== Fecal cationic metabolites after healthy-donor microbiota transplant in mice carrying ulcerative colitis microbiota ==

Germ-free C57BL/6 mice were first colonized with gut microbiota from ulcerative colitis patients, then some received a single transplant of fecal microbiota from a healthy person a few days before feces were collected. The transplant almost completely blocked growth of Clostridioides difficile in these mice, and the comparison seeks metabolic differences that might explain this. Charged metabolites were measured by capillary electrophoresis mass spectrometry in positive ion mode.

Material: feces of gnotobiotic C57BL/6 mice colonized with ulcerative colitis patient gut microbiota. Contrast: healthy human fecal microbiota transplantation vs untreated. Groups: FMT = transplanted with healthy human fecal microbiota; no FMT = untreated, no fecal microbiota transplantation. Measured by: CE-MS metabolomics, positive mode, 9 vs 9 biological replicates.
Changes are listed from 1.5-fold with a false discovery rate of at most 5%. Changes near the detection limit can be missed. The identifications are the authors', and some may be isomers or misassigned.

Of 101 compounds tested, 2 were higher and 12 lower in “FMT” than in “no FMT”.

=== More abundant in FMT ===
molecule	fold change	replicates agreeing
Carnitine	2.2-fold	9/9
Thiamine	2-fold	9/9

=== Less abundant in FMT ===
molecule	fold change	replicates agreeing
3-Aminoisobutyric acid	8.3-fold	9/9
Asparagine	2.9-fold	9/9
4-Guanidinobutanoic acid	2.8-fold	9/9
Glutamic acid	2.8-fold	9/9
Aspartic acid	2.3-fold	9/9
Alanine	1.6-fold	9/9
Gly-Gly	1.6-fold	9/9

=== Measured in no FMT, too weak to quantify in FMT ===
metabolite	replicates detected
gamma-Glutamyl-2-aminobutyric acid	9/9
Mannosamine	9/9
Ophthalmic acid	9/9
6-Hydroxynicotinic acid	9/9
Glycerophosphocholine	8/9

Several free amino acids are lower after transplantation, including glutamic acid, aspartic acid, asparagine and alanine; amino acids are important growth substrates for C. difficile through Stickland fermentation. Two gamma-glutamyl peptides, ophthalmic acid and gamma-glutamyl-2-aminobutyric acid, were not detected in transplanted mice.